**Rattus norvegicus Racgap1 Rac GTPase-activating protein 1**

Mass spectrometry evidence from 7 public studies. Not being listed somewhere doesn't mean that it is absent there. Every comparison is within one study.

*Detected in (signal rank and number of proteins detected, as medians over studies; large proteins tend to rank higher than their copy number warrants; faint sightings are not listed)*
• INS-1 cells; rank 1200 of 5000 (1 study)
• urine; rank 1200 of 1900 (1 study)
• primitive heart tube; rank 2700 of 7100 (1 study)
• heart primordium; rank 2800 of 7200 (1 study)
• INS-1E cells; rank 5700 of 10000 (1 study)

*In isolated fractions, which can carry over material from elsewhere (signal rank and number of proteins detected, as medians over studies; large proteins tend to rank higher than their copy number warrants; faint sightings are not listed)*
• INS-1E cells, nucleus; rank 2300 of 9300 (1 study)

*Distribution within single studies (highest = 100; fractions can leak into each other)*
• fractions of INS-1E cells: nucleus 100, membranes 30, whole 18, cytoplasm 9

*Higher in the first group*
• colonic epithelial cells isolated from male Wistar Munich rats; bile acid diet (1% w/w, 10 days) vs control diet: 1.5-fold (n=5)
• lung tissue of rats; 24 h after oleic acid vs before treatment: 2.1-fold (n=3)

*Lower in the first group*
• membrane-enriched fraction of rat L6 myoblast cell line differentiated into myotubes; 1 day of differentiation vs undifferentiated myoblasts: 1.3-fold (n=3)
• membrane-enriched fraction of rat L6 myoblast cell line differentiated into myotubes; 3 days of differentiation vs undifferentiated myoblasts: 3.3-fold (n=3)
• membrane-enriched fraction of rat L6 myoblast cell line differentiated into myotubes; 7-day myotubes vs undifferentiated myoblasts: 4-fold (n=3)

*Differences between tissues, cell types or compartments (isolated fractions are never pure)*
• Rattus norvegicus INS-1E cells; cytoplasm vs total lysate: 2.7-fold lower (n=3)
• Rattus norvegicus INS-1E cells; nucleus vs total lysate: 5.3-fold higher (n=3)